# WDR26 (WD repeat-containing protein 26) in Homo sapiens [Q9H7D7] (entries 1 to 209 of 629)

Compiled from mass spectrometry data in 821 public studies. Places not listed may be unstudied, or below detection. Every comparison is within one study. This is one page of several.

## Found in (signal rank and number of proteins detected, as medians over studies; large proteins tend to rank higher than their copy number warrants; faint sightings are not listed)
* SCaBER cells	no. 500 of 5400 (1 study)
* THP-1 macrophages (Homo sapiens with Vaccinia virus)	no. 940 of 7200 (1 study)
* LPS141 cells	no. 990 of 6600 (1 study)
* pleura	no. 1000 of 5500 (1 study)
* organotypic epidermis	no. 1300 of 6700 (1 study)
* cervical squamous cell carcinoma cells	no. 1300 of 6300 (1 study)
* D283 Med cells	no. 1600 of 9600 (1 study)
* exocrine pancreas	no. 1400 of 6700 (1 study)
* THP-1 macrophages	no. 1200 of 4800 (9 studies, middle half 1100 to 1400)
* K029A cells	no. 1500 of 6600 (1 study)
* Flp-In 293 cells	no. 1600 of 7700 (1 study)
* fibroblasts (Homo sapiens with Murine respirovirus)	no. 1600 of 7300 (1 study)
* GSC456 glioblastoma stem cells	no. 1600 of 7000 (1 study)
* CHME3 cells	no. 1200 of 3800 (1 study)
* bone marrow reticulocytes	no. 830 of 1700 (1 study)
* lymphoma cell lines	no. 1900 of 9100 (1 study)
* cultured breast cell line	no. 1700 of 6900 (1 study)
* umbilical vein endothelial cells	no. 1600 of 5900 (3 studies, 1500 to 3100)
* H4 cells	no. 1500 of 5100 (1 study)
* OECM-1 cells	no. 1700 of 6700 (1 study)
* myotubes	no. 1500 of 4800 (1 study)
* BxPC-3 cells	no. 1200 of 3400 (2 studies)
* iPSC-derived retinal pigment epithelium	no. 1900 of 7600 (1 study)
* OVCAR-8 cells	no. 1800 of 6300 (2 studies)
* blood	no. 1300 of 3400 (1 study)
* blood platelets	no. 1400 of 4100 (1 study)
* low-grade serous ovarian cancer cells	no. 1300 of 3400 (1 study)
* H460 cells	no. 1800 of 6500 (1 study)
* 3D bone model	no. 1300 of 3300 (1 study)
* BT-549 cells	no. 1900 of 7000 (3 studies, 1800 to 2700)
* CHP-212 cells	no. 1000 of 1900 (1 study)
* pancreatic cancer cells	no. 2000 of 7000 (2 studies, 1800 to 2200)
* CD4+ CAR-T cells	no. 1700 of 5100 (1 study)
* QH cells	no. 1400 of 3500 (1 study)
* 1321N1 cells	no. 2400 of 11000 (1 study)
* BT-474 cells	no. 1800 of 5800 (4 studies, 1500 to 3100)
* fibroblasts (Homo sapiens with Human betaherpesvirus 5)	no. 2000 of 6900 (1 study)
* kidney organoids	no. 1400 of 3500 (1 study)
* SET-2 cells	no. 1900 of 5900 (1 study)
* iPSC-derived astrocytes (Homo sapiens with JC polyomavirus)	no. 2100 of 7600 (1 study)
* pancreatic islets	no. 1900 of 5800 (2 studies, 1300 to 2400)
* hTERT RPE-1 cells	no. 2100 of 7100 (3 studies, 1900 to 4000)
* monocyte-derived mature dendritic cells (Homo sapiens with Human alphaherpesvirus 1)	no. 1500 of 3900 (1 study)
* WM239A cells	no. 2100 of 7200 (1 study)
* TIG-3 cells	no. 2000 of 6700 (1 study)
* MCF7 and T47D cells	no. 2100 of 7400 (1 study)
* HFFF-TERT fibroblasts (Homo sapiens with human cytomegalovirus)	no. 1900 of 5800 (1 study)
* SW1990 cells	no. 2100 of 7000 (1 study)
* SNU-423 cells	no. 2000 of 6600 (1 study)
* MAST109 cells	no. 2400 of 8700 (1 study)
* mesenchymal stem cells	no. 2000 of 6300 (3 studies, 1700 to 3400)
* middle temporal gyrus	no. 1500 of 3200 (1 study)
* SNU-C5 cells (Homo sapiens with Escherichia coli)	no. 2400 of 9100 (1 study)
* MEL202 R625G-DEG cells	no. 2300 of 7900 (1 study)
* LM2 cells	no. 2200 of 7400 (1 study)
* Huh7 cells (Homo sapiens with SARS coronavirus)	no. 2100 of 6500 (1 study)
* SU.86.86 cells	no. 2300 of 7900 (1 study)
* SK-MEL-28 cells	no. 2700 of 11000 (1 study)
* HEK293A cells	no. 1700 of 4400 (1 study)
* HEK293T cells	no. 2000 of 5600 (38 studies, middle half 1700 to 2700)
* THP-1 cells (Homo sapiens with Semliki Forest virus)	no. 1800 of 4900 (1 study)
* UM-UC-3 cells	no. 1900 of 5200 (1 study)
* KG-1 cells	no. 2000 of 6000 (1 study)
* HLE-B3 cells	no. 1800 of 4600 (1 study)
* OCI-AML2 cells	no. 1900 of 5200 (2 studies, 1800 to 2000)
* Hep3B2.1-7 cells	no. 2200 of 6600 (1 study)
* T2 cells	no. 1800 of 4700 (1 study)
* kidney tubular epithelial cells	no. 2600 of 9200 (1 study)
* MNT-1 cells	no. 2000 of 5800 (2 studies, 2000 to 2100)
* T47D cells	no. 1900 of 5200 (6 studies, 1300 to 3000)
* pelvis	no. 2000 of 5400 (1 study)
* Mast97 cells	no. 2500 of 8700 (1 study)
* sensorimotor cortex	no. 1500 of 3200 (1 study)
* PSN1 cells	no. 2500 of 8900 (1 study)
* bronchial epithelial cells	no. 2000 of 5500 (1 study)
* T-REx-293 cells	no. 2300 of 7100 (2 studies, 1900 to 2700)
* mesangial cells	no. 2200 of 6800 (1 study)
* KCNR cells	no. 2500 of 8700 (1 study)
* iPSC-derived microglia	no. 2200 of 6700 (2 studies, 2200 to 2300)
* TT cells	no. 2400 of 8100 (1 study)
* cultured adipocytes	no. 2100 of 6000 (1 study)
* bronchial epithelial cells (Homo sapiens with Severe acute respiratory syndrome coronavirus 2)	no. 2000 of 5400 (1 study)
* SK-N-SH cells	no. 1600 of 3300 (1 study)
* SNU-C5 cells	no. 2400 of 8000 (1 study)
* U-87 MG cells	no. 2400 of 7400 (3 studies, 2000 to 3700)
* CD8+ CAR-T cells	no. 2200 of 6400 (1 study)
* gingival fibroblasts (Homo sapiens with Human alphaherpesvirus 1)	no. 2000 of 5200 (1 study)
* BT-20 cells	no. 2100 of 6000 (2 studies, 1900 to 2400)
* Ewing sarcoma cells	no. 2400 of 7300 (1 study)
* MIA PaCa-2 cells	no. 2100 of 6100 (9 studies, middle half 1800 to 2200)
* LM3 cells	no. 2000 of 5300 (1 study)
* bronchial epithelial cells (Homo sapiens with Severe acute respiratory syndrome-related coronavirus)	no. 2000 of 5400 (1 study)
* MEG-01 cells	no. 2400 of 7300 (2 studies, 1600 to 3100)
* OV81.2 cells	no. 2300 of 7200 (1 study)
* hESC-derived organoids	no. 2400 of 7200 (1 study)
* AML blasts	no. 2100 of 5800 (2 studies, 1600 to 2700)
* Ishikawa cells	no. 2000 of 5400 (2 studies, 1900 to 2200)
* 293T cells	no. 2000 of 5400 (2 studies, 1400 to 2700)
* OVCAR-3 cells	no. 2600 of 8700 (2 studies)
* 1BR3-hTERT cells	no. 2400 of 7400 (1 study)
* A375 cells	no. 2200 of 6000 (13 studies, middle half 1700 to 2500)
* THP-1 cells	no. 2000 of 4800 (17 studies, middle half 1700 to 2400)
* SK-N-SH cells (Homo sapiens with Japanese encephalitis virus)	no. 1600 of 3200 (1 study)
* NT2-D1 cells	no. 2000 of 4800 (1 study)
* Merkel cell carcinoma xenograft tumor (Homo sapiens with Mus musculus)	no. 3000 of 11000 (1 study)
* HK-2 cells	no. 1900 of 4600 (2 studies, 1600 to 2300)
* MDA-MB-468 cells	no. 2300 of 6700 (3 studies, 2200 to 3200)
* pericytes	no. 2300 of 6500 (1 study)
* HFFF2 cells (Homo sapiens with Human betaherpesvirus 5)	no. 2400 of 6800 (1 study)
* T24 cells	no. 2500 of 7700 (2 studies, 2300 to 2800)
* SK-N-SH cells (Homo sapiens with Severe acute respiratory syndrome coronavirus 2)	no. 2000 of 4600 (1 study)
* HEK293 cells	no. 2400 of 6700 (38 studies, middle half 1900 to 2900)
* RKO cells	no. 2400 of 7000 (5 studies, 1200 to 3300)
* fibroblasts (Homo sapiens with human cytomegalovirus)	no. 2300 of 6600 (1 study)
* JJN-3 cells	no. 2700 of 8400 (1 study)
* WaGa cells (Homo sapiens with Merkel cell polyomavirus)	no. 1900 of 4200 (1 study)
* HK-2 cells (Homo sapiens with Severe acute respiratory syndrome coronavirus 2)	no. 1900 of 4300 (1 study)
* SH-SY5Y cells	no. 2500 of 7500 (12 studies, middle half 2100 to 2600)
* HUVEC-CS cells	no. 2200 of 5900 (1 study)
* SK-N-SH cells (Homo sapiens with West Nile virus)	no. 1700 of 3200 (1 study)
* SeAx cells	no. 1700 of 3500 (1 study)
* aortic smooth muscle cells	no. 2100 of 5300 (1 study)
* RD cells	no. 2600 of 7700 (2 studies, 2400 to 2700)
* low-density neutrophils	no. 1700 of 3200 (1 study)
* fibroblasts	no. 2500 of 7000 (4 studies, 1700 to 3000)
* lentoid bodies	no. 2700 of 8700 (1 study)
* cancer-associated fibroblasts	no. 2400 of 6700 (2 studies, 2300 to 2600)
* K562 cells	no. 2300 of 6000 (22 studies, middle half 2000 to 2700)
* SKM-1 cells	no. 2300 of 6000 (1 study)
* DAOY cells	no. 2300 of 5900 (2 studies, 2100 to 2400)
* entorhinal cortex	no. 2000 of 4800 (1 study)
* iPSC-derived myoblasts	no. 2200 of 5700 (1 study)
* hTERT-BJ-5ta fibroblasts	no. 1400 of 2300 (1 study)
* pancreatic stellate cells	no. 1900 of 4200 (1 study)
* MD55A3 cells	no. 2600 of 7700 (1 study)
* astrocytes (Homo sapiens with Severe acute respiratory syndrome coronavirus 2)	no. 2200 of 5600 (1 study)
* A549-ACE2 cells	no. 2300 of 5700 (2 studies, 2200 to 2300)
* HMC3 cells	no. 2700 of 8100 (2 studies, 1700 to 3600)
* RS4;11 cells	no. 2300 of 5800 (1 study)
* 451Lu cells	no. 1900 of 4000 (1 study)
* induced hepatocytes	no. 2300 of 5900 (1 study)
* stem cell-derived cerebral organoids	no. 2200 of 5600 (1 study)
* 293T cells (Homo sapiens with Severe acute respiratory syndrome coronavirus 2)	no. 2600 of 7600 (1 study)
* KG-1a cells	no. 2300 of 6000 (1 study)
* MUTZ-3 cells	no. 1900 of 4200 (1 study)
* foreskin fibroblasts	no. 2600 of 7200 (1 study)
* iPSC-derived neurons	no. 2500 of 6900 (5 studies, 1600 to 3400)
* MOLM-13 cells	no. 2100 of 4800 (4 studies, 710 to 2400)
* QBI-293 cells	no. 2500 of 7000 (1 study)
* WI-38 cells	no. 1500 of 2500 (1 study)
* OCI-Ly1 cells	no. 2700 of 7900 (1 study)
* soleus muscle	no. 2300 of 5800 (1 study)
* HT-1080 cells	no. 2400 of 6200 (4 studies, 1800 to 2500)
* astrocytes (Homo sapiens with Human immunodeficiency virus 1 with Severe acute respiratory syndrome coronavirus 2)	no. 2300 of 5600 (1 study)
* dental pulp stem cells	no. 2000 of 4400 (1 study)
* AC16 cells	no. 2500 of 6500 (2 studies, 2400 to 2500)
* astrocytes	no. 2300 of 5600 (1 study)
* NALM-6 cells	no. 2800 of 8100 (1 study)
* A549-ACE2 cells (Homo sapiens with Severe acute respiratory syndrome coronavirus 2)	no. 2300 of 5700 (3 studies, 2200 to 3900)
* MOLT-4 cells	no. 2300 of 5600 (2 studies, 1800 to 2700)
* LP-1 cells	no. 2800 of 8100 (1 study)
* pelvis bone marrow	no. 2300 of 5500 (1 study)
* HSMM-C3 cells	no. 2000 of 4100 (1 study)
* cardiac organoids	no. 2500 of 6600 (1 study)
* A673 cells	no. 2400 of 5900 (2 studies, 2100 to 2700)
* MV4-11 cells	no. 2600 of 7000 (4 studies, 2200 to 3400)
* monocyte-derived macrophages	no. 2300 of 5700 (6 studies, 2100 to 3300)
* induced neurons	no. 2700 of 7600 (3 studies, 2100 to 3100)
* DU145 cells	no. 2400 of 6200 (2 studies, 2200 to 2700)
* NCI-H929 cells	no. 2900 of 8500 (1 study)
* HFFF-TERT fibroblasts (Homo sapiens with Human betaherpesvirus 5)	no. 2600 of 7000 (2 studies, 1900 to 3300)
* NCI-H838 cells	no. 1800 of 3100 (1 study)
* iPSC-derived endothelial cells	no. 2600 of 6700 (1 study)
* lung	no. 2900 of 8800 (3 studies, 2900 to 3000)
* pericytes (Homo sapiens with Human immunodeficiency virus 1 with Severe acute respiratory syndrome coronavirus 2)	no. 2500 of 6500 (1 study)
* granulosa cells	no. 2300 of 5200 (2 studies, 1900 to 2600)
* N/TERT-1 keratinocytes	no. 2600 of 6900 (1 study)
* HL-60 cells	no. 2400 of 5500 (4 studies, 1900 to 3400)
* dentate gyrus	no. 2200 of 4900 (1 study)
* BJ fibroblasts	no. 1600 of 2500 (1 study)
* induced pluripotent stem cells	no. 2800 of 7700 (12 studies, middle half 2600 to 3300)
* A375R cells	no. 2400 of 5600 (1 study)
* COR-L24 cells	no. 2900 of 8500 (1 study)
* PL-21 cells	no. 2400 of 5700 (1 study)
* Calu-3 cells (Homo sapiens with Severe acute respiratory syndrome coronavirus 2)	no. 2700 of 7400 (3 studies, 2300 to 3200)
* HFFF2 cells	no. 2600 of 6700 (1 study)
* peripheral blood AML blasts	no. 2400 of 5500 (1 study)
* Jurkat cells	no. 2600 of 6500 (14 studies, middle half 1900 to 2800)
* keratinocytes	no. 2100 of 4600 (2 studies, 2000 to 2300)
* EOL-1 cells	no. 2400 of 5900 (1 study)
* HPNE cells	no. 2200 of 4900 (1 study)
* Huh7 cells (Homo sapiens with Severe acute respiratory syndrome coronavirus 2)	no. 2800 of 7600 (1 study)
* MelJuSo cells	no. 2300 of 5000 (2 studies, 2000 to 2500)
* skin organoid epidermis	no. 2700 of 7100 (1 study)
* vertebra bone marrow	no. 2400 of 5400 (1 study)
* cortical organoids	no. 2200 of 4700 (2 studies, 1900 to 2500)
* Huh7 cells (Homo sapiens with MERS coronavirus)	no. 2700 of 6900 (1 study)
* midbrain organoids	no. 2600 of 6300 (1 study)
* OCI-AML5 cells	no. 2500 of 5900 (1 study)
* HEL92.1.7 cells	no. 2500 of 5800 (1 study)
* SaOS-2 cells	no. 2700 of 7000 (1 study)
* embryoid bodies	no. 2800 of 7200 (1 study)
* ML-2 cells	no. 2500 of 5800 (1 study)
* MCF-7 cells	no. 2600 of 6600 (17 studies, middle half 2400 to 3000)
* OPM-2 cells	no. 2900 of 8100 (1 study)
* peripheral blood leukemia cells	no. 2400 of 5600 (3 studies, 2100 to 2700)
* differentiated neural progenitor cells	no. 2500 of 5900 (1 study)
* MM.1S cells	no. 2600 of 6400 (6 studies, 2400 to 4800)
* cholangiocytes	no. 2800 of 7500 (1 study)